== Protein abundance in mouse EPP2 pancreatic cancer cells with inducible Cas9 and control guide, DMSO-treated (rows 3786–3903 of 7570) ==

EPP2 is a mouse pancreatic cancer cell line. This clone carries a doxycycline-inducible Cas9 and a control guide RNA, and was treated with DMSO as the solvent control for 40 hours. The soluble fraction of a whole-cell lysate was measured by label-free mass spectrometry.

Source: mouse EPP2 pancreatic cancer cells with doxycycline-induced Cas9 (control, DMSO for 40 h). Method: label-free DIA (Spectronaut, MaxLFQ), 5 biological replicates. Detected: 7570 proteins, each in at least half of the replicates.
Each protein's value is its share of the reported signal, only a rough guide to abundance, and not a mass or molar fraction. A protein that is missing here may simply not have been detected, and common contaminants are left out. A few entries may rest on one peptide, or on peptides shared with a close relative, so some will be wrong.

{"Symbol": "Dlg3", "Accession": "P70175", "Protein name": "Disks large homolog 3", "Amount (ppm)": 17, "Seen in": "5/5"}
{"Symbol": "Mrgbp", "Accession": "Q9DAT2", "Protein name": "MRG/MORF4L-binding protein", "Amount (ppm)": 17, "Seen in": "5/5"}
{"Symbol": "Rabggtb", "Accession": "P53612", "Protein name": "Geranylgeranyl transferase type-2 subunit beta", "Amount (ppm)": 17, "Seen in": "5/5"}
{"Symbol": "Zpr1", "Accession": "Q62384", "Protein name": "Zinc finger protein ZPR1", "Amount (ppm)": 17, "Seen in": "5/5"}
{"Symbol": "Ift81", "Accession": "O35594", "Protein name": "Intraflagellar transport protein 81 homolog", "Amount (ppm)": 17, "Seen in": "5/5"}
{"Symbol": "Nup62", "Accession": "Q63850", "Protein name": "Nuclear pore glycoprotein p62", "Amount (ppm)": 17, "Seen in": "5/5"}
{"Symbol": "Psmg4", "Accession": "P0C7N9", "Protein name": "Proteasome assembly chaperone 4", "Amount (ppm)": 17, "Seen in": "5/5"}
{"Symbol": "Mid1ip1", "Accession": "Q9CQ20", "Protein name": "Mid1-interacting protein 1", "Amount (ppm)": 17, "Seen in": "5/5"}
{"Symbol": "Wac", "Accession": "Q924H7", "Protein name": "WW domain-containing adapter protein with coiled-coil", "Amount (ppm)": 17, "Seen in": "5/5"}
{"Symbol": "Plekho2", "Accession": "Q8K124", "Protein name": "Pleckstrin homology domain-containing family O member 2", "Amount (ppm)": 17, "Seen in": "5/5"}
{"Symbol": "C3", "Accession": "P01027", "Protein name": "Complement C3", "Amount (ppm)": 17, "Seen in": "4/5"}
{"Symbol": "Serpinf1", "Accession": "P97298", "Protein name": "Pigment epithelium-derived factor", "Amount (ppm)": 17, "Seen in": "5/5"}
{"Symbol": "Med6", "Accession": "Q921D4", "Protein name": "Mediator of RNA polymerase II transcription subunit 6", "Amount (ppm)": 17, "Seen in": "5/5"}
{"Symbol": "Dnajb12", "Accession": "Q9QYI4", "Protein name": "DnaJ homolog subfamily B member 12", "Amount (ppm)": 17, "Seen in": "5/5"}
{"Symbol": "Spryd4", "Accession": "Q91WK1", "Protein name": "SPRY domain-containing protein 4", "Amount (ppm)": 17, "Seen in": "5/5"}
{"Symbol": "Nsd3", "Accession": "Q6P2L6", "Protein name": "Histone-lysine N-methyltransferase NSD3", "Amount (ppm)": 17, "Seen in": "5/5"}
{"Symbol": "Mprip", "Accession": "P97434", "Protein name": "Myosin phosphatase Rho-interacting protein", "Amount (ppm)": 17, "Seen in": "5/5"}
{"Symbol": "Itgb3bp", "Accession": "Q9CQ82", "Protein name": "Centromere protein R", "Amount (ppm)": 17, "Seen in": "5/5"}
{"Symbol": "Rad23a", "Accession": "P54726", "Protein name": "UV excision repair protein RAD23 homolog A", "Amount (ppm)": 17, "Seen in": "5/5"}
{"Symbol": "Apool", "Accession": "Q78IK4", "Protein name": "MICOS complex subunit Mic27", "Amount (ppm)": 17, "Seen in": "5/5"}
{"Symbol": "Usp19", "Accession": "Q3UJD6", "Protein name": "Ubiquitin carboxyl-terminal hydrolase 19", "Amount (ppm)": 17, "Seen in": "5/5"}
{"Symbol": "Gga3", "Accession": "Q8BMI3", "Protein name": "ADP-ribosylation factor-binding protein GGA3", "Amount (ppm)": 17, "Seen in": "5/5"}
{"Symbol": "Tpd52", "Accession": "Q62393", "Protein name": "Tumor protein D52", "Amount (ppm)": 17, "Seen in": "5/5"}
{"Symbol": "Ncor2", "Accession": "Q9WU42", "Protein name": "Nuclear receptor corepressor 2", "Amount (ppm)": 17, "Seen in": "5/5"}
{"Symbol": "Nipsnap1", "Accession": "O55125", "Protein name": "Protein NipSnap homolog 1", "Amount (ppm)": 17, "Seen in": "5/5"}
{"Symbol": "Slc25a51", "Accession": "Q5HZI9", "Protein name": "Mitochondrial nicotinamide adenine dinucleotide transporter SLC25A51", "Amount (ppm)": 17, "Seen in": "5/5"}
{"Symbol": "Arhgap35", "Accession": "Q91YM2", "Protein name": "Rho GTPase-activating protein 35", "Amount (ppm)": 17, "Seen in": "5/5"}
{"Symbol": "Tnrc6b", "Accession": "Q8BKI2", "Protein name": "Trinucleotide repeat-containing gene 6B protein", "Amount (ppm)": 17, "Seen in": "5/5"}
{"Symbol": "Get1", "Accession": "Q8K0D7", "Protein name": "Guided entry of tail-anchored proteins factor 1", "Amount (ppm)": 17, "Seen in": "5/5"}
{"Symbol": "Pcdha12", "Accession": "Q91Y18", "Protein name": "Protocadherin alpha 12", "Amount (ppm)": 17, "Seen in": "5/5"}
{"Symbol": "Nfkb1", "Accession": "P25799", "Protein name": "Nuclear factor NF-kappa-B p105 subunit", "Amount (ppm)": 17, "Seen in": "5/5"}
{"Symbol": "Hsdl1", "Accession": "Q8BTX9", "Protein name": "Inactive hydroxysteroid dehydrogenase-like protein 1", "Amount (ppm)": 17, "Seen in": "5/5"}
{"Symbol": "Katna1", "Accession": "Q9WV86", "Protein name": "Katanin p60 ATPase-containing subunit A1", "Amount (ppm)": 17, "Seen in": "5/5"}
{"Symbol": "Plscr1", "Accession": "Q9JJ00", "Protein name": "Phospholipid scramblase 1", "Amount (ppm)": 17, "Seen in": "5/5"}
{"Symbol": "Nsmce3", "Accession": "Q9CPR8", "Protein name": "Non-structural maintenance of chromosomes element 3 homolog", "Amount (ppm)": 17, "Seen in": "5/5"}
{"Symbol": "Slc39a7", "Accession": "Q31125", "Protein name": "Zinc transporter SLC39A7", "Amount (ppm)": 17, "Seen in": "5/5"}
{"Symbol": "Glmp", "Accession": "Q9JHJ3", "Protein name": "Glycosylated lysosomal membrane protein", "Amount (ppm)": 17, "Seen in": "5/5"}
{"Symbol": "Nkrf", "Accession": "Q8BY02", "Protein name": "NF-kappa-B-repressing factor", "Amount (ppm)": 17, "Seen in": "5/5"}
{"Symbol": "Ndufb7", "Accession": "Q9CR61", "Protein name": "NADH dehydrogenase [ubiquinone] 1 beta subcomplex subunit 7", "Amount (ppm)": 17, "Seen in": "5/5"}
{"Symbol": "H2ac20/Hist2h2aa1", "Accession": "Q64523", "Protein name": "Histone H2A type 2-C", "Amount (ppm)": 17, "Seen in": "5/5"}
{"Symbol": "Sap130", "Accession": "Q8BIH0", "Protein name": "Histone deacetylase complex subunit SAP130", "Amount (ppm)": 17, "Seen in": "5/5"}
{"Symbol": "Syne3", "Accession": "Q4FZC9", "Protein name": "Nesprin-3", "Amount (ppm)": 17, "Seen in": "5/5"}
{"Symbol": "Rybp", "Accession": "Q8CCI5", "Protein name": "RING1 and YY1-binding protein", "Amount (ppm)": 17, "Seen in": "5/5"}
{"Symbol": "Mtmr3", "Accession": "Q8K296", "Protein name": "Phosphatidylinositol-3,5-bisphosphate 3-phosphatase MTMR3", "Amount (ppm)": 17, "Seen in": "5/5"}
{"Symbol": "Ociad1", "Accession": "Q9CRD0", "Protein name": "OCIA domain-containing protein 1", "Amount (ppm)": 17, "Seen in": "5/5"}
{"Symbol": "Gpatch11", "Accession": "Q3UFS4", "Protein name": "G patch domain-containing protein 11", "Amount (ppm)": 17, "Seen in": "5/5"}
{"Symbol": "Ccnd1", "Accession": "P25322", "Protein name": "G1/S-specific cyclin-D1", "Amount (ppm)": 17, "Seen in": "5/5"}
{"Symbol": "Fez2", "Accession": "Q6TYB5", "Protein name": "Fasciculation and elongation protein zeta-2", "Amount (ppm)": 17, "Seen in": "5/5"}
{"Symbol": "Nme4", "Accession": "Q9WV84", "Protein name": "Nucleoside diphosphate kinase, mitochondrial", "Amount (ppm)": 17, "Seen in": "5/5"}
{"Symbol": "Cog8", "Accession": "Q9JJA2", "Protein name": "Conserved oligomeric Golgi complex subunit 8", "Amount (ppm)": 17, "Seen in": "5/5"}
{"Symbol": "Txnrd2", "Accession": "Q9JLT4", "Protein name": "Thioredoxin reductase 2, mitochondrial", "Amount (ppm)": 17, "Seen in": "5/5"}
{"Symbol": "Cyb5b", "Accession": "Q9CQX2", "Protein name": "Cytochrome b5 type B", "Amount (ppm)": 17, "Seen in": "5/5"}
{"Symbol": "Ndufs4", "Accession": "Q9CXZ1", "Protein name": "NADH dehydrogenase [ubiquinone] iron-sulfur protein 4, mitochondrial", "Amount (ppm)": 17, "Seen in": "5/5"}
{"Symbol": "Sypl1", "Accession": "O09117", "Protein name": "Synaptophysin-like protein 1", "Amount (ppm)": 17, "Seen in": "5/5"}
{"Symbol": "Prelid1", "Accession": "Q8R107", "Protein name": "PRELI domain-containing protein 1, mitochondrial", "Amount (ppm)": 17, "Seen in": "5/5"}
{"Symbol": "Echdc2", "Accession": "Q3TLP5", "Protein name": "Enoyl-CoA hydratase domain-containing protein 2, mitochondrial", "Amount (ppm)": 17, "Seen in": "5/5"}
{"Symbol": "Acp6", "Accession": "Q8BP40", "Protein name": "Lysophosphatidic acid phosphatase type 6", "Amount (ppm)": 17, "Seen in": "5/5"}
{"Symbol": "Commd10", "Accession": "Q8JZY2", "Protein name": "COMM domain-containing protein 10", "Amount (ppm)": 17, "Seen in": "5/5"}
{"Symbol": "Pigk", "Accession": "Q9CXY9", "Protein name": "GPI-anchor transamidase", "Amount (ppm)": 17, "Seen in": "5/5"}
{"Symbol": "Pbx2", "Accession": "O35984", "Protein name": "Pre-B-cell leukemia transcription factor 2", "Amount (ppm)": 17, "Seen in": "5/5"}
{"Symbol": "Bcr", "Accession": "Q6PAJ1", "Protein name": "Breakpoint cluster region protein", "Amount (ppm)": 17, "Seen in": "5/5"}
{"Symbol": "Tmem126a", "Accession": "Q9D8Y1", "Protein name": "Transmembrane protein 126A", "Amount (ppm)": 17, "Seen in": "5/5"}
{"Symbol": "Itprid2", "Accession": "Q922B9", "Protein name": "Protein ITPRID2", "Amount (ppm)": 16, "Seen in": "5/5"}
{"Symbol": "Sparc", "Accession": "P07214", "Protein name": "SPARC", "Amount (ppm)": 16, "Seen in": "5/5"}
{"Symbol": "Cyth2", "Accession": "P63034", "Protein name": "Cytohesin-2", "Amount (ppm)": 16, "Seen in": "5/5"}
{"Symbol": "Uri1", "Accession": "Q3TLD5", "Protein name": "Unconventional prefoldin RPB5 interactor", "Amount (ppm)": 16, "Seen in": "5/5"}
{"Symbol": "Tor1a", "Accession": "Q9ER39", "Protein name": "Torsin-1A", "Amount (ppm)": 16, "Seen in": "5/5"}
{"Symbol": "Smg6", "Accession": "P61406", "Protein name": "Telomerase-binding protein EST1A", "Amount (ppm)": 16, "Seen in": "5/5"}
{"Symbol": "Tfb1m", "Accession": "Q8JZM0", "Protein name": "Dimethyladenosine transferase 1, mitochondrial", "Amount (ppm)": 16, "Seen in": "5/5"}
{"Symbol": "Itgb7", "Accession": "P26011", "Protein name": "Integrin beta-7", "Amount (ppm)": 16, "Seen in": "5/5"}
{"Symbol": "Tut7", "Accession": "Q5BLK4", "Protein name": "Terminal uridylyltransferase 7", "Amount (ppm)": 16, "Seen in": "5/5"}
{"Symbol": "Ttc5", "Accession": "Q99LG4", "Protein name": "Tetratricopeptide repeat protein 5", "Amount (ppm)": 16, "Seen in": "5/5"}
{"Symbol": "Vrk2", "Accession": "Q8BN21", "Protein name": "Serine/threonine-protein kinase VRK2", "Amount (ppm)": 16, "Seen in": "5/5"}
{"Symbol": "Setx", "Accession": "A2AKX3", "Protein name": "Probable helicase senataxin", "Amount (ppm)": 16, "Seen in": "5/5"}
{"Symbol": "Fibp", "Accession": "Q9JI19", "Protein name": "Acidic fibroblast growth factor intracellular-binding protein", "Amount (ppm)": 16, "Seen in": "5/5"}
{"Symbol": "Smarcc2", "Accession": "Q6PDG5", "Protein name": "SWI/SNF complex subunit SMARCC2", "Amount (ppm)": 16, "Seen in": "5/5"}
{"Symbol": "Ptpn9", "Accession": "O35239", "Protein name": "Tyrosine-protein phosphatase non-receptor type 9", "Amount (ppm)": 16, "Seen in": "5/5"}
{"Symbol": "Dnajc17", "Accession": "Q91WT4", "Protein name": "DnaJ homolog subfamily C member 17", "Amount (ppm)": 16, "Seen in": "5/5"}
{"Symbol": "Ccdc50", "Accession": "Q810U5", "Protein name": "Coiled-coil domain-containing protein 50", "Amount (ppm)": 16, "Seen in": "5/5"}
{"Symbol": "Tdp1", "Accession": "Q8BJ37", "Protein name": "Tyrosyl-DNA phosphodiesterase 1", "Amount (ppm)": 16, "Seen in": "5/5"}
{"Symbol": "Tpp1", "Accession": "O89023", "Protein name": "Tripeptidyl-peptidase 1", "Amount (ppm)": 16, "Seen in": "5/5"}
{"Symbol": "Gne", "Accession": "Q91WG8", "Protein name": "Bifunctional UDP-N-acetylglucosamine 2-epimerase/N-acetylmannosamine kinase", "Amount (ppm)": 16, "Seen in": "5/5"}
{"Symbol": "Cenpe", "Accession": "Q6RT24", "Protein name": "Centromere-associated protein E", "Amount (ppm)": 16, "Seen in": "5/5"}
{"Symbol": "Slc39a10", "Accession": "Q6P5F6", "Protein name": "Zinc transporter ZIP10", "Amount (ppm)": 16, "Seen in": "5/5"}
{"Symbol": "Rpf1", "Accession": "Q7TND5", "Protein name": "Ribosome production factor 1", "Amount (ppm)": 16, "Seen in": "5/5"}
{"Symbol": "Atg2b", "Accession": "Q80XK6", "Protein name": "Autophagy-related protein 2 homolog B", "Amount (ppm)": 16, "Seen in": "5/5"}
{"Symbol": "Fam76b", "Accession": "Q80XP8", "Protein name": "Protein FAM76B", "Amount (ppm)": 16, "Seen in": "5/5"}
{"Symbol": "Lrrfip2", "Accession": "Q91WK0", "Protein name": "Leucine-rich repeat flightless-interacting protein 2", "Amount (ppm)": 16, "Seen in": "5/5"}
{"Symbol": "Rpap2", "Accession": "Q8VC34", "Protein name": "Putative RNA polymerase II subunit B1 CTD phosphatase Rpap2", "Amount (ppm)": 16, "Seen in": "5/5"}
{"Symbol": "Herc1", "Accession": "E9PZP8", "Protein name": "HECT and RLD domain containing E3 ubiquitin protein ligase family member 1", "Amount (ppm)": 16, "Seen in": "5/5"}
{"Symbol": "Syne1", "Accession": "Q6ZWR6", "Protein name": "Nesprin-1", "Amount (ppm)": 16, "Seen in": "5/5"}
{"Symbol": "Zfand5", "Accession": "O88878", "Protein name": "AN1-type zinc finger protein 5", "Amount (ppm)": 16, "Seen in": "5/5"}
{"Symbol": "Fnbp1l", "Accession": "Q8K012", "Protein name": "Formin-binding protein 1-like", "Amount (ppm)": 16, "Seen in": "5/5"}
{"Symbol": "Bcl7b", "Accession": "Q921K9", "Protein name": "B-cell CLL/lymphoma 7 protein family member B", "Amount (ppm)": 16, "Seen in": "5/5"}
{"Symbol": "Rabl6", "Accession": "Q5U3K5", "Protein name": "Rab-like protein 6", "Amount (ppm)": 16, "Seen in": "5/5"}
{"Symbol": "Rasa3", "Accession": "Q60790", "Protein name": "Ras GTPase-activating protein 3", "Amount (ppm)": 16, "Seen in": "5/5"}
{"Symbol": "Exog", "Accession": "Q8C163", "Protein name": "Nuclease EXOG, mitochondrial", "Amount (ppm)": 16, "Seen in": "5/5"}
{"Symbol": "Vars2", "Accession": "Q3U2A8", "Protein name": "Valine--tRNA ligase, mitochondrial", "Amount (ppm)": 16, "Seen in": "5/5"}
{"Symbol": "Rbm34", "Accession": "Q8C5L7", "Protein name": "RNA-binding protein 34", "Amount (ppm)": 16, "Seen in": "5/5"}
{"Symbol": "Ctu2", "Accession": "Q3U308", "Protein name": "Cytoplasmic tRNA 2-thiolation protein 2", "Amount (ppm)": 16, "Seen in": "5/5"}
{"Symbol": "Melk", "Accession": "Q61846", "Protein name": "Maternal embryonic leucine zipper kinase", "Amount (ppm)": 16, "Seen in": "5/5"}
{"Symbol": "Arnt", "Accession": "P53762", "Protein name": "Aryl hydrocarbon receptor nuclear translocator", "Amount (ppm)": 16, "Seen in": "5/5"}
{"Symbol": "Nt5c3a", "Accession": "Q9D020", "Protein name": "Cytosolic 5'-nucleotidase 3A", "Amount (ppm)": 16, "Seen in": "5/5"}
{"Symbol": "Ptgr2", "Accession": "Q8VDQ1", "Protein name": "Prostaglandin reductase 2", "Amount (ppm)": 16, "Seen in": "5/5"}
{"Symbol": "Lrrc41", "Accession": "Q8K1C9", "Protein name": "Leucine-rich repeat-containing protein 41", "Amount (ppm)": 16, "Seen in": "5/5"}
{"Symbol": "Mrtfb", "Accession": "P59759", "Protein name": "Myocardin-related transcription factor B", "Amount (ppm)": 16, "Seen in": "5/5"}
{"Symbol": "Wls", "Accession": "Q6DID7", "Protein name": "Protein wntless homolog", "Amount (ppm)": 16, "Seen in": "5/5"}
{"Symbol": "Ppie", "Accession": "Q9QZH3", "Protein name": "Peptidyl-prolyl cis-trans isomerase E", "Amount (ppm)": 16, "Seen in": "5/5"}
{"Symbol": "Nipsnap3b", "Accession": "Q9CQE1", "Protein name": "Protein NipSnap homolog 3B", "Amount (ppm)": 16, "Seen in": "5/5"}
{"Symbol": "Rcn1", "Accession": "Q05186", "Protein name": "Reticulocalbin-1", "Amount (ppm)": 16, "Seen in": "5/5"}
{"Symbol": "Actr6", "Accession": "Q9D864", "Protein name": "Actin-related protein 6", "Amount (ppm)": 16, "Seen in": "5/5"}
{"Symbol": "Lancl2", "Accession": "Q9JJK2", "Protein name": "LanC-like protein 2", "Amount (ppm)": 16, "Seen in": "5/5"}
{"Symbol": "Mrpl49", "Accession": "Q9CQ40", "Protein name": "Large ribosomal subunit protein mL49", "Amount (ppm)": 16, "Seen in": "5/5"}
{"Symbol": "Haus5", "Accession": "Q9D786", "Protein name": "HAUS augmin-like complex subunit 5", "Amount (ppm)": 16, "Seen in": "5/5"}
{"Symbol": "Upf3b", "Accession": "Q3ULL6", "Protein name": "UPF3 regulator of nonsense transcripts homolog B (yeast)", "Amount (ppm)": 16, "Seen in": "5/5"}
{"Symbol": "Pofut2", "Accession": "Q8VHI3", "Protein name": "GDP-fucose protein O-fucosyltransferase 2", "Amount (ppm)": 16, "Seen in": "5/5"}
{"Symbol": "Abcd3", "Accession": "P55096", "Protein name": "ATP-binding cassette sub-family D member 3", "Amount (ppm)": 16, "Seen in": "5/5"}
{"Symbol": "Samd1", "Accession": "D3YXK1", "Protein name": "Sterile alpha motif domain-containing protein 1", "Amount (ppm)": 16, "Seen in": "5/5"}